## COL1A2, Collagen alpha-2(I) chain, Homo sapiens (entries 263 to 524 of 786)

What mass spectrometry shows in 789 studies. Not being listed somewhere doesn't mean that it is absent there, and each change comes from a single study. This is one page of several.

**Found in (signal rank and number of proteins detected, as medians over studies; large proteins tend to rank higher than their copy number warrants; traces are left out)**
- liver [no. 720 of 4700 (19 studies, middle half 390 to 1600)]
- SaOS-2 cells [no. 770 of 5400 (2 studies, 410 to 1100)]
- Merkel cell carcinoma xenograft tumor (Homo sapiens with Mus musculus) [no. 1100 of 11000 (1 study)]
- HCA2 fibroblasts [no. 470 of 2000 (1 study)]
- KGN cells [no. 690 of 4100 (3 studies, 680 to 1200)]
- skeletal muscle organoids [no. 330 of 920 (1 study)]
- endometrial stromal cells [no. 380 of 1300 (1 study)]
- surgical drain fluid [no. 450 of 1700 (1 study)]
- vitreous humor [no. 280 of 650 (2 studies, 120 to 440)]
- iPSC-derived cardioids [no. 750 of 4600 (1 study)]
- colorectal tumor [no. 720 of 4000 (5 studies, 64 to 1300)]
- trophectoderm stem cells [no. 630 of 3000 (1 study)]
- brown adipocytes [no. 640 of 3100 (1 study)]
- brain capillary [no. 230 of 390 (1 study)]
- soleus muscle [no. 800 of 4700 (2 studies, 490 to 1100)]
- adipocytes [no. 720 of 3700 (2 studies, 510 to 940)]
- aqueous humor [no. 320 of 740 (6 studies, 200 to 400)]
- cerebellum [no. 740 of 3700 (4 studies, 260 to 1800)]
- epidermis [no. 580 of 2300 (3 studies, 94 to 650)]
- iPSC-derived podocytes [no. 710 of 3400 (1 study)]
- HFFF-TERT fibroblasts (Homo sapiens with Human betaherpesvirus 5) [no. 1000 of 7000 (2 studies, 540 to 1500)]
- tonsil [no. 750 of 3600 (2 studies, 11 to 1500)]
- blood serum [no. 460 of 1300 (1 study)]
- rectal cancer [no. 800 of 4000 (1 study)]
- myotubes [no. 640 of 2500 (3 studies, 240 to 2100)]
- urine [no. 530 of 1700 (8 studies, middle half 400 to 600)]
- Huh7 xenograft tumor (Homo sapiens with Mus musculus) [no. 860 of 4400 (1 study)]
- HFF-1 cells (Homo sapiens with Human betaherpesvirus 5) [no. 930 of 5100 (1 study)]
- high-grade glioma [no. 770 of 3500 (2 studies, 210 to 1300)]
- 3D intestinal model [no. 430 of 1100 (1 study)]
- esophagus [no. 700 of 2800 (6 studies, 21 to 1300)]
- teratoma [no. 780 of 3400 (1 study)]
- olfactory bulb [no. 740 of 3000 (2 studies, 10 to 1500)]
- carotid artery [no. 620 of 2200 (1 study)]
- Purkinje cells [no. 780 of 3400 (1 study)]
- white matter [no. 680 of 2600 (5 studies, 430 to 2100)]
- entorhinal cortex [no. 940 of 4800 (1 study)]
- placenta barrier model [no. 1100 of 7000 (1 study)]
- stem cell-derived islets [no. 940 of 4700 (1 study)]
- blood outgrowth endothelial cells [no. 1300 of 8300 (1 study)]
- Ewing sarcoma xenograft tumors (Homo sapiens with Mus musculus) [no. 1000 of 5600 (1 study)]
- HFE145 cells [no. 680 of 2400 (1 study)]
- frontal lobe [no. 770 of 3000 (1 study)]
- spinal cord [no. 410 of 820 (1 study)]
- WPMY-1 cells [no. 790 of 3100 (1 study)]
- SK-N-SH cells [no. 840 of 3300 (1 study)]
- prostate tumor xenograft [no. 580 of 1500 (1 study)]
- PANC-1 and stellate cell co-culture [no. 700 of 2200 (1 study)]
- premotor cortex [no. 920 of 3700 (1 study)]
- bile duct [no. 800 of 2800 (2 studies, 2 to 1600)]
- drain fluid [no. 610 of 1500 (1 study)]
- kidney cortex [no. 1100 of 4600 (2 studies)]
- seminal vesicle [no. 700 of 1800 (1 study)]
- endometrial organoids [no. 530 of 1100 (1 study)]
- bronchoalveolar lavage fluid (Homo sapiens with Severe acute respiratory syndrome coronavirus 2) [no. 450 of 720 (1 study)]
- 1321N1 cells [no. 1700 of 11000 (1 study)]
- pheochromocytoma cells [no. 1000 of 3600 (1 study)]
- DKFZ-BT66 cells [no. 1300 of 5700 (1 study)]
- colon organoids [no. 1500 of 7500 (1 study)]
- left atrium [no. 1300 of 5300 (1 study)]
- blood plasma [no. 500 of 840 (5 studies, 170 to 560)]
- paraganglioma [no. 1000 of 3500 (1 study)]
- NCI-H1650 cells [no. 1000 of 3300 (1 study)]
- 3D intestinal model (Homo sapiens with Entamoeba histolytica) [no. 630 of 1200 (1 study)]
- embryo [no. 620 of 1200 (1 study)]
- anus [no. 920 of 2600 (1 study)]
- liver sinusoidal endothelial cells [no. 1500 of 6800 (1 study)]
- colon mucosa [no. 1100 of 3700 (4 studies, 430 to 1700)]
- pluripotent stem cells [no. 1400 of 5600 (1 study)]
- iPSC-derived astrocytes [no. 1600 of 6900 (3 studies, 300 to 2200)]
- cerebellar cortex [no. 540 of 790 (1 study)]
- SCC13 cells [no. 1300 of 4400 (1 study)]
- intervertebral disc (Homo sapiens with Mycobacterium tuberculosis) [no. 730 of 1400 (1 study)]
- trophoblast stem cells [no. 1400 of 5200 (2 studies, 560 to 2300)]
- BJ fibroblasts [no. 1000 of 2500 (1 study)]
- maternal-fetal contact region [no. 720 of 1200 (1 study)]
- prefrontal cortex [no. 1500 of 4900 (2 studies, 680 to 2200)]
- BT-549 cells [no. 1700 of 5900 (4 studies, 230 to 2200)]
- giant cell tumor of bone cells [no. 1800 of 7000 (1 study)]
- SK-N-SH cells (Homo sapiens with West Nile virus) [no. 1200 of 3200 (1 study)]
- cardiac endothelial cells [no. 2000 of 8400 (1 study)]
- jejunal mucosa [no. 1800 of 6400 (1 study)]
- menstrual blood-derived mesenchymal stem cells [no. 790 of 1300 (1 study)]
- lung endothelial cells [no. 2100 of 8500 (1 study)]
- granulosa cells [no. 1400 of 4000 (4 studies, 1000 to 2400)]
- bronchoalveolar lavage fluid [no. 1000 of 2000 (1 study)]
- dental plaque (microbial community with Homo sapiens) [no. 1100 of 2500 (1 study)]
- iPSC-derived endothelial cells [no. 1900 of 6700 (1 study)]
- kidney endothelial cells [no. 2100 of 8500 (1 study)]
- endothelial colony forming cells [no. 2100 of 8300 (1 study)]
- DAOY cells [no. 1900 of 5900 (2 studies, 1800 to 1900)]
- iPSC-derived cardiomyocytes [no. 1900 of 6000 (5 studies, 140 to 3800)]
- adipose tissue mast cells [no. 1300 of 3000 (1 study)]
- SNU-387 cells [no. 2000 of 6300 (2 studies, 1600 to 2300)]
- tumor interstitial fluid [no. 1200 of 2200 (1 study)]
- iPSC-derived macrophages [no. 2400 of 9100 (1 study)]
- iPSC-derived cardiac cells [no. 2100 of 6800 (1 study)]
- podocytes [no. 1400 of 2900 (1 study)]
- proximal tubular epithelial cells [no. 2100 of 6400 (1 study)]
- substantia nigra [no. 1800 of 5000 (2 studies, 1100 to 2600)]
- H1792 cells [no. 1400 of 2900 (1 study)]
- HFE cells [no. 1100 of 1700 (1 study)]
- HSMM-C3 cells [no. 1700 of 4100 (1 study)]
- OE19 cells [no. 1600 of 3200 (1 study)]
- hepatocyte spheroids [no. 1600 of 3400 (2 studies, 1500 to 1800)]
- right atrium [no. 2000 of 5200 (2 studies, 1700 to 2200)]
- temporal lobe [no. 1700 of 3800 (1 study)]
- cerebral cortex [no. 2000 of 5500 (3 studies, 460 to 2100)]
- diffuse intrinsic pontine glioma cells [no. 1400 of 2600 (1 study)]
- occipital cortex [no. 1700 of 3800 (1 study)]
- AC16 cells (Homo sapiens with Severe acute respiratory syndrome coronavirus 2) [no. 1900 of 4400 (1 study)]
- aortic endothelial cells [no. 2700 of 8600 (1 study)]
- LPS141 cells [no. 2600 of 8200 (1 study)]
- HFFF-TERT fibroblasts (Homo sapiens with human cytomegalovirus) [no. 2200 of 5800 (1 study)]
- brainstem organoids [no. 1600 of 3000 (1 study)]
- U251 cells [no. 2000 of 4500 (2 studies, 2000 to 2100)]
- peripheral blood AML blasts [no. 2300 of 5500 (1 study)]
- CD34+ bone marrow cells [no. 2100 of 4100 (1 study)]
- hepatocytes [no. 1800 of 2900 (2 studies, 1700 to 1900)]
- brain endothelial cells [no. 3000 of 8500 (1 study)]
- Ishikawa cells [no. 2800 of 6800 (1 study)]
- 2-cell embryo [no. 2600 of 6100 (1 study)]
- MIA PaCa-2 cells [no. 2800 of 7000 (3 studies, 2400 to 4800)]
- SK-N-SH cells (Homo sapiens with Japanese encephalitis virus) [no. 2000 of 3200 (1 study)]
- neutrophils [no. 2500 of 5000 (1 study)]
- monocytes [no. 2300 of 3900 (1 study)]
- parietal cortex [no. 2300 of 3700 (1 study)]
- U-87 MG cells [no. 3300 of 7400 (3 studies, 740 to 3700)]
- naive pluripotent stem cells [no. 2600 of 4300 (1 study)]
- T cells [no. 2600 of 4000 (1 study)]
- NCI-H1975 cells [no. 3700 of 7900 (1 study)]
- Huh7 cells [no. 4300 of 10000 (2 studies, 3800 to 4800)]
- fibroblasts (Homo sapiens with human cytomegalovirus) [no. 3400 of 6600 (1 study)]
- intermediate monocytes [no. 2700 of 4100 (1 study)]
- peripheral blood leukemia cells [no. 3200 of 5600 (3 studies, 2900 to 3600)]
- macrophages [no. 2600 of 3900 (1 study)]
- germinal vesicle oocytes [no. 3400 of 6000 (1 study)]
- BT-474 cells [no. 3300 of 5400 (2 studies, 2300 to 4300)]
- NT2-D1 cells [no. 3200 of 5000 (1 study)]
- HUVEC [no. 4300 of 8900 (2 studies, 2200 to 6500)]
- EGI-1 cells [no. 3500 of 5800 (1 study)]
- luminal progenitor cells [no. 3500 of 5800 (1 study)]
- frontal cortex [no. 3300 of 5100 (2 studies, 2200 to 4500)]
- SNU-423 cells [no. 3800 of 6600 (1 study)]
- blastocyst [no. 3600 of 5800 (1 study)]
- OVCAR-8 cells [no. 3900 of 6600 (1 study)]
- RKO cells [no. 4000 of 7000 (1 study)]
- HT-29 cells [no. 4000 of 6800 (1 study)]
- LX-2 cells [no. 4200 of 7300 (2 studies, 4100 to 4200)]
- induced pluripotent stem cells [no. 4200 of 7200 (6 studies, 3700 to 4800)]
- SW620 cells [no. 4300 of 7200 (1 study)]
- H441 cells [no. 4500 of 7600 (1 study)]
- Ewing sarcoma cells [no. 4400 of 7300 (1 study)]
- HEK293 cells [no. 4500 of 7200 (2 studies, 1400 to 7500)]
- induced hepatocytes [no. 4000 of 5900 (1 study)]
- iPSC-derived midbrain progenitor cells [no. 4300 of 6700 (1 study)]
- peripheral blood mononuclear cells [no. 4600 of 6600 (1 study)]
- prostate cancer organoids [no. 4900 of 7100 (1 study)]
- SW1463 cells [no. 5500 of 8600 (1 study)]
- SEM cells [no. 5600 of 8100 (1 study)]
- lymphoma cell lines [no. 6000 of 9100 (1 study)]
- SK-MEL-28 cells [no. 6700 of 11000 (1 study)]
- MDA-MB-468 cells [no. 6900 of 11000 (1 study)]
- HCT116 cells [no. 7400 of 11000 (1 study)]

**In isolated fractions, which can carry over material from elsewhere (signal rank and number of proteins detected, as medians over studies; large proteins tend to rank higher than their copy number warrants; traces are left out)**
- dental pulp stem cells, culture medium [no. 1 of 2300 (1 study)]
- stem cells from human exfoliated deciduous teeth, culture medium [no. 1 of 2100 (1 study)]
- fibroblasts, culture medium [no. 1 of 620 (1 study)]
- 3D bone model, culture medium [no. 2 of 2300 (1 study)]
- ASC52telo cells, extracellular vesicles [no. 3 of 3700 (1 study)]
- lung, insoluble fraction [no. 2 of 1400 (1 study)]
- bone marrow mesenchymal stromal cells, culture medium [no. 2 of 1100 (2 studies, 1 to 3)]
- adipose-derived mesenchymal stem cells, culture medium [no. 1 of 270 (1 study)]
- mesenchymal stromal cells, extracellular vesicles [no. 3 of 2200 (1 study)]
- cancer-associated fibroblasts, culture medium [no. 4 of 2300 (2 studies, 2 to 5)]
- adipose-derived mesenchymal stromal cells, culture medium [no. 2 of 870 (4 studies, 1 to 11)]
- dermal fibroblasts, culture medium [no. 2 of 540 (3 studies, 1 to 16)]
- WI-26 fibroblasts, culture medium [no. 4 of 2000 (1 study)]
- amniotic mesenchymal stem cells, culture medium [no. 3 of 970 (1 study)]
- adipocytes, culture medium [no. 4 of 1600 (1 study)]
- cerebellum, extracellular matrix [no. 2 of 390 (1 study)]
- pancreatic stellate cells, culture medium [no. 5 of 2100 (1 study)]
- myotubes, culture medium [no. 6 of 2500 (1 study)]
- mesenchymal stem cells, culture medium [no. 4 of 950 (1 study)]
- skin fibroblasts, extracellular vesicles [no. 4 of 520 (1 study)]
- IMR-90 cells, culture medium [no. 3 of 270 (1 study)]
- MIA PaCa-2 cells, culture medium [no. 10 of 2500 (3 studies, 2 to 65)]
- breast fibroblasts, extracellular vesicles [no. 7 of 1100 (1 study)]
- brain tumor, extracellular matrix [no. 4 of 340 (1 study)]
- palmar fascia, decellularized extracellular matrix [no. 5 of 430 (1 study)]
- mesenchymal stromal cells, culture medium [no. 3 of 150 (1 study)]
- dermis, guanidine-extractable matrix [no. 3 of 140 (1 study)]
- engineered vascular tissue, ECM-enriched extract (guanidine) [no. 23 of 7800 (1 study)]
- adipose-derived stem cells, culture medium [no. 7 of 700 (1 study)]
- pancreatic cancer cell lines, culture medium [no. 18 of 4100 (1 study)]
- osteochondral explant culture medium, culture medium [no. 6 of 450 (1 study)]
- cardiac progenitor cells, extracellular vesicles [no. 9 of 960 (2 studies, 5 to 13)]
- MRC-5 cells, extracellular vesicles [no. 9 of 860 (2 studies, 2 to 16)]
- HS-5 cells, culture medium [no. 14 of 1900 (1 study)]
- bone marrow mesenchymal stem cells, culture medium [no. 9 of 760 (2 studies, 3 to 15)]
- prefrontal cortex, extracellular matrix [no. 7 of 350 (1 study)]
- cancer-associated myofibroblasts, culture medium [no. 12 of 1000 (1 study)]
- blood vessel organoids, secretome [no. 9 of 510 (1 study)]
- hippocampus, extracellular matrix [no. 9 of 500 (1 study)]
- lung cancer cell lines, culture medium [no. 27 of 4100 (1 study)]
- breast, extracellular matrix [no. 10 of 540 (1 study)]
- AC16 cells, extracellular vesicles [no. 20 of 2000 (1 study)]
- ovary, extracellular matrix-enriched fraction [no. 7 of 220 (1 study)]
- hBMSC-TERT cells, culture medium [no. 7 of 180 (1 study)]
- Achilles tendon, fascicles [no. 4 of 59 (1 study)]
- amniotic epithelial cells, culture medium [no. 16 of 890 (1 study)]
- Wharton's jelly mesenchymal stem cells, culture medium [no. 6 of 120 (1 study)]
- endometrial stromal cells, culture medium [no. 11 of 340 (2 studies, 3 to 19)]
- cerebral organoids, extracellular vesicles [no. 22 of 1300 (1 study)]
- U251 cells, culture medium [no. 9 of 200 (1 study)]
- anterior tibialis tendon, interfascicular matrix [no. 7 of 110 (1 study)]
- anterior tibialis tendon, fascicles [no. 6 of 78 (1 study)]
- T98G cells, culture medium [no. 15 of 450 (1 study)]
- Achilles tendon, interfascicular matrix [no. 7 of 95 (1 study)]
- lung scaffold, decellularized extracellular matrix [no. 16 of 480 (1 study)]
- lung, extracellular matrix [no. 14 of 320 (1 study)]
- placenta, extracellular matrix [no. 27 of 1100 (1 study)]
- palmar fascia, culture medium [no. 11 of 140 (1 study)]
- brain microvascular endothelial cells, extracellular vesicles [no. 48 of 2200 (2 studies, 43 to 52)]
- cerebral cortex, microvessels [no. 79 of 6100 (1 study)]
- cardiac fibroblasts, culture medium [no. 13 of 160 (1 study)]
- mesenchymal progenitors, culture medium [no. 14 of 190 (1 study)]
- brain microvessels, microvessels [no. 43 of 1600 (1 study)]
- fallopian tube, extracellular matrix-enriched fraction [no. 12 of 120 (1 study)]
- umbilical vein endothelial cells, culture medium [no. 12 of 120 (1 study)]
- fimbria, extracellular matrix-enriched fraction [no. 12 of 110 (1 study)]
- fibroblasts, organelles [no. 93 of 6700 (1 study)]
- appendix, lysosome-enriched fraction [no. 53 of 2100 (1 study)]
- wound fluid, peptides below 30 kDa [no. 12 of 110 (1 study)]
- fibroblasts, mitochondria [no. 57 of 2300 (1 study)]
- frontal cortex, extracellular matrix [no. 36 of 900 (1 study)]
- skin, soluble ECM extract [no. 32 of 700 (1 study)]
- iPSC-derived cardiomyocytes, culture medium [no. 53 of 1500 (1 study)]
- omentum, extracellular matrix [no. 39 of 730 (1 study)]
- Man-13 embryonic stem cells, culture medium [no. 72 of 2300 (1 study)]
- lung fibroblasts, extracellular matrix [no. 46 of 850 (1 study)]
- dermal fibroblasts, extracellular matrix [no. 59 of 1400 (1 study)]
- fibroblasts, nucleus [no. 130 of 6600 (1 study)]
- iPSC-derived cardiac fibroblast matrix, decellularized extracellular matrix [no. 130 of 5700 (1 study)]
- liver, RIPA-insoluble fraction [no. 67 of 1600 (1 study)]
- HCC4018 cells, culture medium [no. 67 of 1500 (1 study)]
- adipocytes, mitochondria [no. 81 of 2000 (1 study)]
- fibroblasts, organelles (Homo sapiens with Murine respirovirus) [no. 160 of 6700 (1 study)]
- medulloblastoma cell lines, extracellular vesicles [no. 27 of 180 (1 study)]
- glioma cells, extracellular vesicles [no. 69 of 980 (1 study)]
- fibroblasts, nucleus (Homo sapiens with Murine respirovirus) [no. 200 of 6600 (1 study)]
- amniotic fluid, depleted of abundant proteins (Homo sapiens with Human cytomegalovirus) [no. 76 of 960 (1 study)]
- skin, cellular extract [no. 95 of 1500 (1 study)]
- foreskin fibroblasts, cytoplasm [no. 190 of 5900 (1 study)]
- keratinocytes, culture medium [no. 87 of 1200 (1 study)]
- parietal cortex, extracellular matrix [no. 63 of 590 (1 study)]
- dermis, salt-extractable matrix [no. 73 of 640 (1 study)]
- aortic valve, core matrisome extract [no. 82 of 740 (1 study)]
- ascites, extracellular vesicles [no. 120 of 1500 (1 study)]
- HFFF-TERT fibroblasts, cell surface [no. 150 of 1900 (2 studies, 140 to 170)]
- engineered vascular tissue, soluble extract [no. 340 of 8100 (1 study)]
- vascular smooth muscle cells, extracellular matrix [no. 88 of 480 (1 study)]
- glioblastoma cells, culture medium [no. 200 of 2400 (1 study)]